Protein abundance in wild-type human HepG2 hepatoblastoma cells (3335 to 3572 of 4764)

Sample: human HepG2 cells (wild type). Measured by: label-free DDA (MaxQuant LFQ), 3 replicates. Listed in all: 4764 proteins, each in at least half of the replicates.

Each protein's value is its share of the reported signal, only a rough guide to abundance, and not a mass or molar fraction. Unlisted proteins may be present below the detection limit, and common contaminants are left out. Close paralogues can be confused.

{"Rank": 3335, "Gene": "SPTLC2", "Abundance (ppm)": 36}
{"Rank": 3336, "Gene": "POLRMT", "Abundance (ppm)": 36}
{"Rank": 3337, "Gene": "GSE1", "Abundance (ppm)": 36}
{"Rank": 3338, "Gene": "ZGPAT", "Abundance (ppm)": 36}
{"Rank": 3339, "Gene": "ORC4", "Abundance (ppm)": 36}
{"Rank": 3340, "Gene": "SCAF4", "Abundance (ppm)": 36}
{"Rank": 3341, "Gene": "MFN2", "Abundance (ppm)": 36}
{"Rank": 3342, "Gene": "FKBP15", "Abundance (ppm)": 36}
{"Rank": 3343, "Gene": "TRIM16", "Abundance (ppm)": 36}
{"Rank": 3344, "Gene": "ORC5", "Abundance (ppm)": 36}
{"Rank": 3345, "Gene": "ARHGAP35", "Abundance (ppm)": 36}
{"Rank": 3346, "Gene": "DHPS", "Abundance (ppm)": 36}
{"Rank": 3347, "Gene": "CTCF", "Abundance (ppm)": 36}
{"Rank": 3348, "Gene": "EXOG", "Abundance (ppm)": 36}
{"Rank": 3349, "Gene": "DHRS7B", "Abundance (ppm)": 36}
{"Rank": 3350, "Gene": "AP3S1", "Abundance (ppm)": 36}
{"Rank": 3351, "Gene": "KCTD14", "Abundance (ppm)": 36}
{"Rank": 3352, "Gene": "RTF1", "Abundance (ppm)": 36}
{"Rank": 3353, "Gene": "TMX4", "Abundance (ppm)": 36}
{"Rank": 3354, "Gene": "PAK4", "Abundance (ppm)": 36}
{"Rank": 3355, "Gene": "SLC1A4", "Abundance (ppm)": 36}
{"Rank": 3356, "Gene": "TMUB1", "Abundance (ppm)": 35}
{"Rank": 3357, "Gene": "PPP1R7", "Abundance (ppm)": 35}
{"Rank": 3358, "Gene": "BOD1L1", "Abundance (ppm)": 35}
{"Rank": 3359, "Gene": "STAT6", "Abundance (ppm)": 35}
{"Rank": 3360, "Gene": "TP53RK", "Abundance (ppm)": 35}
{"Rank": 3361, "Gene": "NCS1", "Abundance (ppm)": 35}
{"Rank": 3362, "Gene": "CAVIN3", "Abundance (ppm)": 35}
{"Rank": 3363, "Gene": "CCDC97", "Abundance (ppm)": 35}
{"Rank": 3364, "Gene": "ABCA3", "Abundance (ppm)": 35}
{"Rank": 3365, "Gene": "KIF22", "Abundance (ppm)": 35}
{"Rank": 3366, "Gene": "OAS3", "Abundance (ppm)": 35}
{"Rank": 3367, "Gene": "GINS4", "Abundance (ppm)": 35}
{"Rank": 3368, "Gene": "NSMCE1", "Abundance (ppm)": 35}
{"Rank": 3369, "Gene": "JUND", "Abundance (ppm)": 35}
{"Rank": 3370, "Gene": "LONP2", "Abundance (ppm)": 35}
{"Rank": 3371, "Gene": "OSBPL9", "Abundance (ppm)": 35}
{"Rank": 3372, "Gene": "BCKDK", "Abundance (ppm)": 35}
{"Rank": 3373, "Gene": "MRPL32", "Abundance (ppm)": 35}
{"Rank": 3374, "Gene": "KLHDC4", "Abundance (ppm)": 35}
{"Rank": 3375, "Gene": "GCLC", "Abundance (ppm)": 35}
{"Rank": 3376, "Gene": "GGA1", "Abundance (ppm)": 35}
{"Rank": 3377, "Gene": "ARRB1", "Abundance (ppm)": 35}
{"Rank": 3378, "Gene": "PHPT1", "Abundance (ppm)": 35}
{"Rank": 3379, "Gene": "ARHGEF7", "Abundance (ppm)": 35}
{"Rank": 3380, "Gene": "MICB", "Abundance (ppm)": 35}
{"Rank": 3381, "Gene": "UBAC2", "Abundance (ppm)": 35}
{"Rank": 3382, "Gene": "CMTR1", "Abundance (ppm)": 35}
{"Rank": 3383, "Gene": "PRKAG1", "Abundance (ppm)": 35}
{"Rank": 3384, "Gene": "TXNL4A", "Abundance (ppm)": 35}
{"Rank": 3385, "Gene": "UQCC3", "Abundance (ppm)": 35}
{"Rank": 3386, "Gene": "LYPLA2", "Abundance (ppm)": 35}
{"Rank": 3387, "Gene": "PARL", "Abundance (ppm)": 35}
{"Rank": 3388, "Gene": "TFCP2", "Abundance (ppm)": 35}
{"Rank": 3389, "Gene": "TIMM17A", "Abundance (ppm)": 35}
{"Rank": 3390, "Gene": "ALDH16A1", "Abundance (ppm)": 35}
{"Rank": 3391, "Gene": "METTL13", "Abundance (ppm)": 35}
{"Rank": 3392, "Gene": "QTRT2", "Abundance (ppm)": 35}
{"Rank": 3393, "Gene": "PTDSS2", "Abundance (ppm)": 35}
{"Rank": 3394, "Gene": "COQ9", "Abundance (ppm)": 34}
{"Rank": 3395, "Gene": "UBL7", "Abundance (ppm)": 34}
{"Rank": 3396, "Gene": "ABHD11", "Abundance (ppm)": 34}
{"Rank": 3397, "Gene": "EXOC2", "Abundance (ppm)": 34}
{"Rank": 3398, "Gene": "CTNNBL1", "Abundance (ppm)": 34}
{"Rank": 3399, "Gene": "PRORP", "Abundance (ppm)": 34}
{"Rank": 3400, "Gene": "UNC93B1", "Abundance (ppm)": 34}
{"Rank": 3401, "Gene": "SMARCA2", "Abundance (ppm)": 34}
{"Rank": 3402, "Gene": "OTUD6B", "Abundance (ppm)": 34}
{"Rank": 3403, "Gene": "CPD", "Abundance (ppm)": 34}
{"Rank": 3404, "Gene": "TACC1", "Abundance (ppm)": 34}
{"Rank": 3405, "Gene": "ZNF622", "Abundance (ppm)": 34}
{"Rank": 3406, "Gene": "STAG1", "Abundance (ppm)": 34}
{"Rank": 3407, "Gene": "DNAJC21", "Abundance (ppm)": 34}
{"Rank": 3408, "Gene": "TRIP4", "Abundance (ppm)": 34}
{"Rank": 3409, "Gene": "CLCC1", "Abundance (ppm)": 34}
{"Rank": 3410, "Gene": "UBE2Q1", "Abundance (ppm)": 34}
{"Rank": 3411, "Gene": "PXDN", "Abundance (ppm)": 34}
{"Rank": 3412, "Gene": "NEDD4", "Abundance (ppm)": 34}
{"Rank": 3413, "Gene": "GCC2", "Abundance (ppm)": 34}
{"Rank": 3414, "Gene": "RPP25", "Abundance (ppm)": 34}
{"Rank": 3415, "Gene": "DHX8", "Abundance (ppm)": 34}
{"Rank": 3416, "Gene": "PRNP", "Abundance (ppm)": 34}
{"Rank": 3417, "Gene": "CTH", "Abundance (ppm)": 34}
{"Rank": 3418, "Gene": "SPEN", "Abundance (ppm)": 34}
{"Rank": 3419, "Gene": "CNOT11", "Abundance (ppm)": 34}
{"Rank": 3420, "Gene": "LARP7", "Abundance (ppm)": 34}
{"Rank": 3421, "Gene": "DDX51", "Abundance (ppm)": 34}
{"Rank": 3422, "Gene": "GPATCH8", "Abundance (ppm)": 34}
{"Rank": 3423, "Gene": "RXRB", "Abundance (ppm)": 34}
{"Rank": 3424, "Gene": "MBNL2", "Abundance (ppm)": 34}
{"Rank": 3425, "Gene": "NOA1", "Abundance (ppm)": 34}
{"Rank": 3426, "Gene": "TOR1B", "Abundance (ppm)": 34}
{"Rank": 3427, "Gene": "CDIPT", "Abundance (ppm)": 34}
{"Rank": 3428, "Gene": "TOX4", "Abundance (ppm)": 34}
{"Rank": 3429, "Gene": "NUDT2", "Abundance (ppm)": 34}
{"Rank": 3430, "Gene": "NT5C3A", "Abundance (ppm)": 33}
{"Rank": 3431, "Gene": "EEFSEC", "Abundance (ppm)": 33}
{"Rank": 3432, "Gene": "HS2ST1", "Abundance (ppm)": 33}
{"Rank": 3433, "Gene": "SEPHS2", "Abundance (ppm)": 33}
{"Rank": 3434, "Gene": "TXNDC15", "Abundance (ppm)": 33}
{"Rank": 3435, "Gene": "RBBP6", "Abundance (ppm)": 33}
{"Rank": 3436, "Gene": "STK10", "Abundance (ppm)": 33}
{"Rank": 3437, "Gene": "ATP11C", "Abundance (ppm)": 33}
{"Rank": 3438, "Gene": "KIAA2013", "Abundance (ppm)": 33}
{"Rank": 3439, "Gene": "SNIP1", "Abundance (ppm)": 33}
{"Rank": 3440, "Gene": "STXBP1", "Abundance (ppm)": 33}
{"Rank": 3441, "Gene": "MTIF2", "Abundance (ppm)": 33}
{"Rank": 3442, "Gene": "CTDSPL2", "Abundance (ppm)": 33}
{"Rank": 3443, "Gene": "ANTXR1", "Abundance (ppm)": 33}
{"Rank": 3444, "Gene": "WDFY1", "Abundance (ppm)": 33}
{"Rank": 3445, "Gene": "UBLCP1", "Abundance (ppm)": 33}
{"Rank": 3446, "Gene": "MALSU1", "Abundance (ppm)": 33}
{"Rank": 3447, "Gene": "ACY1", "Abundance (ppm)": 33}
{"Rank": 3448, "Gene": "PCCB", "Abundance (ppm)": 33}
{"Rank": 3449, "Gene": "CTTNBP2NL", "Abundance (ppm)": 33}
{"Rank": 3450, "Gene": "PDZD8", "Abundance (ppm)": 33}
{"Rank": 3451, "Gene": "SLC25A12", "Abundance (ppm)": 33}
{"Rank": 3452, "Gene": "URB2", "Abundance (ppm)": 33}
{"Rank": 3453, "Gene": "ASCC2", "Abundance (ppm)": 33}
{"Rank": 3454, "Gene": "GTF2B", "Abundance (ppm)": 33}
{"Rank": 3455, "Gene": "VPS33B", "Abundance (ppm)": 33}
{"Rank": 3456, "Gene": "TRIAP1", "Abundance (ppm)": 33}
{"Rank": 3457, "Gene": "PCLAF", "Abundance (ppm)": 33}
{"Rank": 3458, "Gene": "TRIM32", "Abundance (ppm)": 33}
{"Rank": 3459, "Gene": "PKP2", "Abundance (ppm)": 33}
{"Rank": 3460, "Gene": "OSBPL10", "Abundance (ppm)": 33}
{"Rank": 3461, "Gene": "TBCE", "Abundance (ppm)": 33}
{"Rank": 3462, "Gene": "GATB", "Abundance (ppm)": 33}
{"Rank": 3463, "Gene": "C2CD5", "Abundance (ppm)": 33}
{"Rank": 3464, "Gene": "TMEM201", "Abundance (ppm)": 33}
{"Rank": 3465, "Gene": "TERF2IP", "Abundance (ppm)": 33}
{"Rank": 3466, "Gene": "SPATS2", "Abundance (ppm)": 33}
{"Rank": 3467, "Gene": "MORC2", "Abundance (ppm)": 33}
{"Rank": 3468, "Gene": "PHIP", "Abundance (ppm)": 33}
{"Rank": 3469, "Gene": "G6PC3", "Abundance (ppm)": 33}
{"Rank": 3470, "Gene": "MAN2B1", "Abundance (ppm)": 33}
{"Rank": 3471, "Gene": "ABCC3", "Abundance (ppm)": 33}
{"Rank": 3472, "Gene": "MBLAC2", "Abundance (ppm)": 33}
{"Rank": 3473, "Gene": "NCK1", "Abundance (ppm)": 33}
{"Rank": 3474, "Gene": "RTL8C/RTL8A", "Abundance (ppm)": 33}
{"Rank": 3475, "Gene": "SIL1", "Abundance (ppm)": 32}
{"Rank": 3476, "Gene": "MAP2K3", "Abundance (ppm)": 32}
{"Rank": 3477, "Gene": "CRAT", "Abundance (ppm)": 32}
{"Rank": 3478, "Gene": "TNS3", "Abundance (ppm)": 32}
{"Rank": 3479, "Gene": "MGLL", "Abundance (ppm)": 32}
{"Rank": 3480, "Gene": "ARMC1", "Abundance (ppm)": 32}
{"Rank": 3481, "Gene": "POLR3A", "Abundance (ppm)": 32}
{"Rank": 3482, "Gene": "PIP4P1", "Abundance (ppm)": 32}
{"Rank": 3483, "Gene": "TTF1", "Abundance (ppm)": 32}
{"Rank": 3484, "Gene": "NUDT16L1", "Abundance (ppm)": 32}
{"Rank": 3485, "Gene": "PTGFRN", "Abundance (ppm)": 32}
{"Rank": 3486, "Gene": "VAC14", "Abundance (ppm)": 32}
{"Rank": 3487, "Gene": "GTF2E1", "Abundance (ppm)": 32}
{"Rank": 3488, "Gene": "RPUSD2", "Abundance (ppm)": 32}
{"Rank": 3489, "Gene": "SH2D4A", "Abundance (ppm)": 32}
{"Rank": 3490, "Gene": "EML2", "Abundance (ppm)": 32}
{"Rank": 3491, "Gene": "DHX57", "Abundance (ppm)": 32}
{"Rank": 3492, "Gene": "NAA20", "Abundance (ppm)": 32}
{"Rank": 3493, "Gene": "PREPL", "Abundance (ppm)": 32}
{"Rank": 3494, "Gene": "DCAF1", "Abundance (ppm)": 32}
{"Rank": 3495, "Gene": "TSEN15", "Abundance (ppm)": 32}
{"Rank": 3496, "Gene": "MED14", "Abundance (ppm)": 32}
{"Rank": 3497, "Gene": "TXNDC9", "Abundance (ppm)": 32}
{"Rank": 3498, "Gene": "RAB5IF", "Abundance (ppm)": 32}
{"Rank": 3499, "Gene": "KIDINS220", "Abundance (ppm)": 32}
{"Rank": 3500, "Gene": "SLC25A32", "Abundance (ppm)": 32}
{"Rank": 3501, "Gene": "FTO", "Abundance (ppm)": 32}
{"Rank": 3502, "Gene": "ANKRD54", "Abundance (ppm)": 32}
{"Rank": 3503, "Gene": "TRIP12", "Abundance (ppm)": 32}
{"Rank": 3504, "Gene": "IQGAP3", "Abundance (ppm)": 32}
{"Rank": 3505, "Gene": "CHAF1B", "Abundance (ppm)": 32}
{"Rank": 3506, "Gene": "RAB29", "Abundance (ppm)": 32}
{"Rank": 3507, "Gene": "CWF19L1", "Abundance (ppm)": 32}
{"Rank": 3508, "Gene": "CUTC", "Abundance (ppm)": 32}
{"Rank": 3509, "Gene": "SQLE", "Abundance (ppm)": 32}
{"Rank": 3510, "Gene": "RSRC2", "Abundance (ppm)": 32}
{"Rank": 3511, "Gene": "NBN", "Abundance (ppm)": 32}
{"Rank": 3512, "Gene": "CLMP", "Abundance (ppm)": 32}
{"Rank": 3513, "Gene": "STXBP3", "Abundance (ppm)": 32}
{"Rank": 3514, "Gene": "UBE2G2", "Abundance (ppm)": 32}
{"Rank": 3515, "Gene": "RCOR1", "Abundance (ppm)": 32}
{"Rank": 3516, "Gene": "CA9", "Abundance (ppm)": 32}
{"Rank": 3517, "Gene": "TRMT61A", "Abundance (ppm)": 32}
{"Rank": 3518, "Gene": "AFG2B", "Abundance (ppm)": 31}
{"Rank": 3519, "Gene": "DIP2B", "Abundance (ppm)": 31}
{"Rank": 3520, "Gene": "ARAF", "Abundance (ppm)": 31}
{"Rank": 3521, "Gene": "GTF3C3", "Abundance (ppm)": 31}
{"Rank": 3522, "Gene": "BRK1", "Abundance (ppm)": 31}
{"Rank": 3523, "Gene": "GMPPB", "Abundance (ppm)": 31}
{"Rank": 3524, "Gene": "TMEM237", "Abundance (ppm)": 31}
{"Rank": 3525, "Gene": "SYTL4", "Abundance (ppm)": 31}
{"Rank": 3526, "Gene": "MTMR1", "Abundance (ppm)": 31}
{"Rank": 3527, "Gene": "ATF7", "Abundance (ppm)": 31}
{"Rank": 3528, "Gene": "NTHL1", "Abundance (ppm)": 31}
{"Rank": 3529, "Gene": "OCRL", "Abundance (ppm)": 31}
{"Rank": 3530, "Gene": "CREBBP", "Abundance (ppm)": 31}
{"Rank": 3531, "Gene": "PRUNE1", "Abundance (ppm)": 31}
{"Rank": 3532, "Gene": "GFM2", "Abundance (ppm)": 31}
{"Rank": 3533, "Gene": "STAMBP", "Abundance (ppm)": 31}
{"Rank": 3534, "Gene": "HPD", "Abundance (ppm)": 31}
{"Rank": 3535, "Gene": "NT5DC2", "Abundance (ppm)": 31}
{"Rank": 3536, "Gene": "CDC23", "Abundance (ppm)": 31}
{"Rank": 3537, "Gene": "DDX59", "Abundance (ppm)": 31}
{"Rank": 3538, "Gene": "DGAT1", "Abundance (ppm)": 31}
{"Rank": 3539, "Gene": "AGRN", "Abundance (ppm)": 31}
{"Rank": 3540, "Gene": "TNS1", "Abundance (ppm)": 31}
{"Rank": 3541, "Gene": "RAMAC", "Abundance (ppm)": 31}
{"Rank": 3542, "Gene": "CHML", "Abundance (ppm)": 31}
{"Rank": 3543, "Gene": "PPP2R5C", "Abundance (ppm)": 31}
{"Rank": 3544, "Gene": "LTV1", "Abundance (ppm)": 31}
{"Rank": 3545, "Gene": "CCDC43", "Abundance (ppm)": 31}
{"Rank": 3546, "Gene": "SDC1", "Abundance (ppm)": 31}
{"Rank": 3547, "Gene": "PTPN12", "Abundance (ppm)": 31}
{"Rank": 3548, "Gene": "IPO11", "Abundance (ppm)": 31}
{"Rank": 3549, "Gene": "PBXIP1", "Abundance (ppm)": 31}
{"Rank": 3550, "Gene": "PRKAA1", "Abundance (ppm)": 31}
{"Rank": 3551, "Gene": "MTFP1", "Abundance (ppm)": 31}
{"Rank": 3552, "Gene": "WAPL", "Abundance (ppm)": 31}
{"Rank": 3553, "Gene": "AURKB", "Abundance (ppm)": 31}
{"Rank": 3554, "Gene": "HIP1R", "Abundance (ppm)": 31}
{"Rank": 3555, "Gene": "PARVB", "Abundance (ppm)": 31}
{"Rank": 3556, "Gene": "WTAP", "Abundance (ppm)": 31}
{"Rank": 3557, "Gene": "FARP1", "Abundance (ppm)": 31}
{"Rank": 3558, "Gene": "PRCP", "Abundance (ppm)": 31}
{"Rank": 3559, "Gene": "MLLT1", "Abundance (ppm)": 31}
{"Rank": 3560, "Gene": "LNPK", "Abundance (ppm)": 31}
{"Rank": 3561, "Gene": "GABPA", "Abundance (ppm)": 31}
{"Rank": 3562, "Gene": "ABHD6", "Abundance (ppm)": 31}
{"Rank": 3563, "Gene": "HAX1", "Abundance (ppm)": 31}
{"Rank": 3564, "Gene": "COQ8A", "Abundance (ppm)": 30}
{"Rank": 3565, "Gene": "POLR3B", "Abundance (ppm)": 30}
{"Rank": 3566, "Gene": "PPP6R1", "Abundance (ppm)": 30}
{"Rank": 3567, "Gene": "ALKBH5", "Abundance (ppm)": 30}
{"Rank": 3568, "Gene": "TOPBP1", "Abundance (ppm)": 30}
{"Rank": 3569, "Gene": "ADARB2", "Abundance (ppm)": 30}
{"Rank": 3570, "Gene": "TUBGCP4", "Abundance (ppm)": 30}
{"Rank": 3571, "Gene": "DECR2", "Abundance (ppm)": 30}
{"Rank": 3572, "Gene": "RRAS2", "Abundance (ppm)": 30}